Protein abundance in human Ramos B-lymphoma cell lysate (1 to 299 of 4499)

Ramos is a Burkitt lymphoma B-cell line grown in suspension. Whole-cell pellets were lysed in urea, digested with trypsin and analysed by label-free mass spectrometry. The aim was to rank protein abundance and compare content of the tyrosine phosphatase PTP1B, a negative regulator of insulin signalling, across human cell lines.

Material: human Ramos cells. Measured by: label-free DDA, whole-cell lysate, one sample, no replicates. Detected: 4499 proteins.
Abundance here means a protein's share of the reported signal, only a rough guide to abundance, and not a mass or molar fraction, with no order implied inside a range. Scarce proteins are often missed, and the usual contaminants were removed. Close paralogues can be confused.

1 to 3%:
- ACTG1, Actin, cytoplasmic 2
- EEF1A1, Elongation factor 1-alpha 1
- ENO1, Alpha-enolase
- GAPDH, Glyceraldehyde-3-phosphate dehydrogenase
- H2AC4, Histone H2A type 1-B/E
- HSP90AB1, Heat shock protein HSP 90-beta
- LDHA, L-lactate dehydrogenase A chain
- PPIA, Peptidyl-prolyl cis-trans isomerase A

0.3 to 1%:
- ALDOA, Fructose-bisphosphate aldolase A
- CFL1, Cofilin-1
- EEF2, Elongation factor 2
- GSTP1, Glutathione S-transferase P
- H2BC12, Histone H2B type 1-K
- H4C1, Histone H4
- HNRNPA1, Heterogeneous nuclear ribonucleoprotein A1
- HNRNPA2B1, Heterogeneous nuclear ribonucleoproteins A2/B1
- HNRNPC, Heterogeneous nuclear ribonucleoproteins C1/C2
- HNRNPD, Heterogeneous nuclear ribonucleoprotein D0
- HNRNPK, Heterogeneous nuclear ribonucleoprotein K
- HNRNPU, Heterogeneous nuclear ribonucleoprotein U
- HSPA5, Endoplasmic reticulum chaperone BiP
- HSPA8, Heat shock cognate 71 kDa protein
- HSPD1, 60 kDa heat shock protein, mitochondrial
- LCP1, Plastin-2
- LDHB, L-lactate dehydrogenase B chain
- MDH2, Malate dehydrogenase, mitochondrial
- MIF, Macrophage migration inhibitory factor
- NCL, Nucleolin
- NME1, Nucleoside diphosphate kinase A
- NPM1, Nucleophosmin
- PDIA3, Protein disulfide-isomerase A3
- PFN1, Profilin-1
- PGK1, Phosphoglycerate kinase 1
- PKM, Pyruvate kinase PKM
- PRDX1, Peroxiredoxin-1
- PTMA, Prothymosin alpha
- RAN, GTP-binding nuclear protein Ran
- RPL7A, Large ribosomal subunit protein eL8
- RPLP2, Large ribosomal subunit protein P2
- RPS2, Small ribosomal subunit protein uS5
- RPS27A, Ubiquitin-ribosomal protein eS31 fusion protein
- RPS4X, Small ribosomal subunit protein eS4, X isoform
- RPS8, Small ribosomal subunit protein eS8
- RPSA, Small ribosomal subunit protein uS2
- TPI1, Triosephosphate isomerase
- TUBA1C, Tubulin alpha-1C chain
- TUBA4A, Tubulin alpha-4A chain
- TUBB, Tubulin beta chain
- TUBB3, Tubulin beta-3 chain
- YWHAE, 14-3-3 protein epsilon

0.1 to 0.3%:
- ACLY, ATP-citrate synthase
- ACTB, Actin, cytoplasmic 1
- AHCY, Adenosylhomocysteinase
- ANP32A, Acidic leucine-rich nuclear phosphoprotein 32 family member A
- ANP32B, Acidic leucine-rich nuclear phosphoprotein 32 family member B
- ARF1, ADP-ribosylation factor 1
- ARHGDIA, Rho GDP-dissociation inhibitor 1
- ARHGDIB, Rho GDP-dissociation inhibitor 2
- ASNS, Asparagine synthetase [glutamine-hydrolyzing]
- ATP5F1A, ATP synthase F(1) complex subunit alpha, mitochondrial
- ATP5F1B, ATP synthase F(1) complex subunit beta, mitochondrial
- CALM1, Calmodulin-1
- CALR, Calreticulin
- CCT2, T-complex protein 1 subunit beta
- CCT3, T-complex protein 1 subunit gamma
- CCT4, T-complex protein 1 subunit delta
- CCT5, T-complex protein 1 subunit epsilon
- CCT6A, T-complex protein 1 subunit zeta
- CCT8, T-complex protein 1 subunit theta
- CLIC1, Chloride intracellular channel protein 1
- CORO1A, Coronin-1A
- DDX21, Nucleolar RNA helicase 2
- DDX5, Probable ATP-dependent RNA helicase DDX5
- DHX9, ATP-dependent RNA helicase A
- DUT, Deoxyuridine 5'-triphosphate nucleotidohydrolase, mitochondrial
- EEF1B2, Elongation factor 1-beta
- EEF1D, Elongation factor 1-delta
- EEF1G, Elongation factor 1-gamma
- EIF4A1, Eukaryotic initiation factor 4A-I
- EIF4H, Eukaryotic translation initiation factor 4H
- EIF5A, Eukaryotic translation initiation factor 5A-1
- EZR, Ezrin
- FABP5, Fatty acid-binding protein 5
- FASN, Fatty acid synthase
- GARS1, Glycine--tRNA ligase
- GDI2, Rab GDP dissociation inhibitor beta
- GPI, Glucose-6-phosphate isomerase
- H1-4, Histone H1.4
- H1-5, Histone H1.5
- HMGB1, High mobility group protein B1
- HNRNPA3, Heterogeneous nuclear ribonucleoprotein A3
- HNRNPDL, Heterogeneous nuclear ribonucleoprotein D-like
- HNRNPH1, Heterogeneous nuclear ribonucleoprotein H
- HNRNPL, Heterogeneous nuclear ribonucleoprotein L
- HNRNPM, Heterogeneous nuclear ribonucleoprotein M
- HNRNPR, Heterogeneous nuclear ribonucleoprotein R
- HSP90AA1, Heat shock protein HSP 90-alpha
- HSP90B1, Endoplasmin
- HSPA4, Heat shock 70 kDa protein 4
- HSPA9, Stress-70 protein, mitochondrial
- HSPE1, 10 kDa heat shock protein, mitochondrial
- ILF2, Interleukin enhancer-binding factor 2
- ILF3, Interleukin enhancer-binding factor 3
- MATR3, Matrin-3
- MDH1, Malate dehydrogenase, cytoplasmic
- MYL6, Myosin light polypeptide 6
- MZB1, Marginal zone B- and B1-cell-specific protein
- NACA, Nascent polypeptide-associated complex subunit alpha, muscle-specific form
- NAP1L1, Nucleosome assembly protein 1-like 1
- NME2, Nucleoside diphosphate kinase B
- P4HB, Protein disulfide-isomerase
- PA2G4, Proliferation-associated protein 2G4
- PABPC1, Polyadenylate-binding protein 1
- PAICS, Bifunctional phosphoribosylaminoimidazole carboxylase/phosphoribosylaminoimidazole succinocarboxamide synthetase
- PARK7, Parkinson disease protein 7
- PCBP1, Poly(rC)-binding protein 1
- PCNA, Proliferating cell nuclear antigen
- PGAM1, Phosphoglycerate mutase 1
- PHGDH, D-3-phosphoglycerate dehydrogenase
- PPA1, Inorganic pyrophosphatase
- PPIB, Peptidyl-prolyl cis-trans isomerase B
- PSAT1, Phosphoserine aminotransferase
- PSMA6, Proteasome subunit alpha type-6
- PSMA7, Proteasome subunit alpha type-7
- PTBP1, Polypyrimidine tract-binding protein 1
- RACK1, Small ribosomal subunit protein RACK1
- RBMX, RNA-binding motif protein, X chromosome
- RPL10, Large ribosomal subunit protein uL16
- RPL10A, Large ribosomal subunit protein uL1
- RPL11, Large ribosomal subunit protein uL5
- RPL12, Large ribosomal subunit protein uL11
- RPL13, Large ribosomal subunit protein eL13
- RPL13A, Large ribosomal subunit protein uL13
- RPL14, Large ribosomal subunit protein eL14
- RPL17, Large ribosomal subunit protein uL22
- RPL18, Large ribosomal subunit protein eL18
- RPL21, Large ribosomal subunit protein eL21
- RPL22, Large ribosomal subunit protein eL22
- RPL23, Large ribosomal subunit protein uL14
- RPL23A, Large ribosomal subunit protein uL23
- RPL24, Large ribosomal subunit protein eL24
- RPL26, Large ribosomal subunit protein uL24
- RPL27, Large ribosomal subunit protein eL27
- RPL27A, Large ribosomal subunit protein uL15
- RPL3, Large ribosomal subunit protein uL3
- RPL30, Large ribosomal subunit protein eL30
- RPL31, Large ribosomal subunit protein eL31
- RPL32, Large ribosomal subunit protein eL32
- RPL4, Large ribosomal subunit protein uL4
- RPL5, Large ribosomal subunit protein uL18
- RPL6, Large ribosomal subunit protein eL6
- RPL7, Large ribosomal subunit protein uL30
- RPL9, Large ribosomal subunit protein uL6
- RPLP0, Large ribosomal subunit protein uL10
- RPLP1, Large ribosomal subunit protein P1
- RPS10, Small ribosomal subunit protein eS10
- RPS11, Small ribosomal subunit protein uS17
- RPS12, Small ribosomal subunit protein eS12
- RPS13, Small ribosomal subunit protein uS15
- RPS14, Small ribosomal subunit protein uS11
- RPS15A, Small ribosomal subunit protein uS8
- RPS16, Small ribosomal subunit protein uS9
- RPS17, Small ribosomal subunit protein eS17
- RPS18, Small ribosomal subunit protein uS13
- RPS19, Small ribosomal subunit protein eS19
- RPS23, Small ribosomal subunit protein uS12
- RPS24, Small ribosomal subunit protein eS24
- RPS25, Small ribosomal subunit protein eS25
- RPS3, Small ribosomal subunit protein uS3
- RPS3A, Small ribosomal subunit protein eS1
- RPS5, Small ribosomal subunit protein uS7
- RPS6, Small ribosomal subunit protein eS6
- RPS7, Small ribosomal subunit protein eS7
- RPS9, Small ribosomal subunit protein uS4
- SET, Protein SET
- SFPQ, Splicing factor, proline- and glutamine-rich
- SHMT2, Serine hydroxymethyltransferase, mitochondrial
- SNRPD3, Small nuclear ribonucleoprotein Sm D3
- SRSF1, Serine/arginine-rich splicing factor 1
- SSB, Lupus La protein
- STIP1, Stress-induced-phosphoprotein 1
- STMN1, Stathmin
- SYNCRIP, Heterogeneous nuclear ribonucleoprotein Q
- TAGLN2, Transgelin-2
- TALDO1, Transaldolase
- TCP1, T-complex protein 1 subunit alpha
- TPT1, Translationally-controlled tumor protein
- TUBB4B, Tubulin beta-4B chain
- TUFM, Elongation factor Tu, mitochondrial
- TXN, Thioredoxin
- TXNDC5, Thioredoxin domain-containing protein 5
- UBA1, Ubiquitin-like modifier-activating enzyme 1
- UCHL1, Ubiquitin carboxyl-terminal hydrolase isozyme L1
- WARS1, Tryptophan--tRNA ligase, cytoplasmic
- XRCC5, X-ray repair cross-complementing protein 5
- XRCC6, X-ray repair cross-complementing protein 6
- YBX1, Y-box-binding protein 1
- YWHAB, 14-3-3 protein beta/alpha
- YWHAG, 14-3-3 protein gamma
- YWHAQ, 14-3-3 protein theta
- YWHAZ, 14-3-3 protein zeta/delta

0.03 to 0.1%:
- AARS1, Alanine--tRNA ligase, cytoplasmic
- ACTN4, Alpha-actinin-4
- ACTR2, Actin-related protein 2
- ACTR3, Actin-related protein 3
- ALDH2, Aldehyde dehydrogenase, mitochondrial
- ALYREF, THO complex subunit 4
- ANP32E, Acidic leucine-rich nuclear phosphoprotein 32 family member E
- APEX1, DNA repair nuclease/redox regulator APEX1
- ARPC4, Actin-related protein 2/3 complex subunit 4
- ATIC, Bifunctional purine biosynthesis protein ATIC
- BCAT1, Branched-chain-amino-acid aminotransferase, cytosolic
- BLMH, Bleomycin hydrolase
- C1QBP, Complement component 1 Q subcomponent-binding protein, mitochondrial
- CANX, Calnexin
- CAPZA1, F-actin-capping protein subunit alpha-1
- CCT7, T-complex protein 1 subunit eta
- CLTC, Clathrin heavy chain 1
- CS, Citrate synthase, mitochondrial
- DARS1, Aspartate--tRNA ligase, cytoplasmic
- DDX39A, ATP-dependent RNA helicase DDX39A
- ELAVL1, ELAV-like protein 1
- FAU, Ubiquitin-like FUBI-ribosomal protein eS30 fusion protein
- FDPS, Farnesyl pyrophosphate synthase
- FUBP1, Far upstream element-binding protein 1
- GART, Trifunctional purine biosynthetic protein adenosine-3
- GSTO1, Glutathione S-transferase omega-1
- H2BC11, Histone H2B type 1-J
- HMGCS1, Hydroxymethylglutaryl-CoA synthase, cytoplasmic
- HNRNPA0, Heterogeneous nuclear ribonucleoprotein A0
- HNRNPAB, Heterogeneous nuclear ribonucleoprotein A/B
- HNRNPF, Heterogeneous nuclear ribonucleoprotein F
- HNRNPH3, Heterogeneous nuclear ribonucleoprotein H3
- HPRT1, Hypoxanthine-guanine phosphoribosyltransferase
- HSD17B10, 3-hydroxyacyl-CoA dehydrogenase type-2
- HSPB1, Heat shock protein beta-1
- HSPH1, Heat shock protein 105 kDa
- IGF2BP1, Insulin-like growth factor 2 mRNA-binding protein 1
- KHSRP, Far upstream element-binding protein 2
- KPNB1, Importin subunit beta-1
- MAPRE1, Microtubule-associated protein RP/EB family member 1
- MCM3, DNA replication licensing factor MCM3
- MCM4, DNA replication licensing factor MCM4
- MCM5, DNA replication licensing factor MCM5
- MCM6, DNA replication licensing factor MCM6
- MCM7, DNA replication licensing factor MCM7
- MYH9, Myosin-9
- NARS1, Asparagine--tRNA ligase, cytoplasmic
- NASP, Nuclear autoantigenic sperm protein
- NONO, Non-POU domain-containing octamer-binding protein
- PCBP2, Poly(rC)-binding protein 2
- PDIA4, Protein disulfide-isomerase A4
- PDIA6, Protein disulfide-isomerase A6
- PEBP1, Phosphatidylethanolamine-binding protein 1
- PGD, 6-phosphogluconate dehydrogenase, decarboxylating
- PNP, Purine nucleoside phosphorylase
- PPP1CA, Serine/threonine-protein phosphatase PP1-alpha catalytic subunit
- PRDX2, Peroxiredoxin-2
- PRDX5, Peroxiredoxin-5, mitochondrial
- PRDX6, Peroxiredoxin-6
- PRMT1, Protein arginine N-methyltransferase 1
- PSMA1, Proteasome subunit alpha type-1
- PSMA2, Proteasome subunit alpha type-2
- PSMA3, Proteasome subunit alpha type-3
- PSMA4, Proteasome subunit alpha type-4
- PSMA5, Proteasome subunit alpha type-5
- PSMB1, Proteasome subunit beta type-1
- PSMB4, Proteasome subunit beta type-4
- PSME1, Proteasome activator complex subunit 1
- PTGES3, Prostaglandin E synthase 3
- RALY, RNA-binding protein Raly
- RBBP4, Histone-binding protein RBBP4
- RCC2, Protein RCC2
- RPL15, Large ribosomal subunit protein eL15
- RPL18A, Large ribosomal subunit protein eL20
- RPL35A, Large ribosomal subunit protein eL33
- RPL36, Large ribosomal subunit protein eL36
- RPL38, Large ribosomal subunit protein eL38
- RPS21, Small ribosomal subunit protein eS21
- RPS26, Small ribosomal subunit protein eS26
- RPS28, Small ribosomal subunit protein eS28
- RUVBL1, RuvB-like 1
- SERBP1, SERPINE1 mRNA-binding protein 1
- SLC25A5, ADP/ATP translocase 2
- SLC3A2, Amino acid transporter heavy chain SLC3A2
- SND1, Staphylococcal nuclease domain-containing protein 1
- SNRPB, Small nuclear ribonucleoprotein-associated proteins B and B'
- SNRPE, Small nuclear ribonucleoprotein E
- SRP14, Signal recognition particle 14 kDa protein
- SRP9, Signal recognition particle 9 kDa protein
- SRSF2, Serine/arginine-rich splicing factor 2
- SRSF7, Serine/arginine-rich splicing factor 7
- TFRC, Transferrin receptor protein 1
- TKT, Transketolase
- TRA2B, Transformer-2 protein homolog beta
- TRIM28, Transcription intermediary factor 1-beta
- U2AF2, Splicing factor U2AF 65 kDa subunit
- VCP, Transitional endoplasmic reticulum ATPase
- YARS1, Tyrosine--tRNA ligase, cytoplasmic

The top of the list is dominated by glycolytic enzymes, translation factors, histones and ribosomal proteins, fitting a rapidly dividing lymphoid cell with little cytoplasm. Plastin-2, an actin-bundling protein characteristic of blood cells, ranks among the most abundant proteins, while the epithelial keratins typical of carcinoma lines are not among the top entries.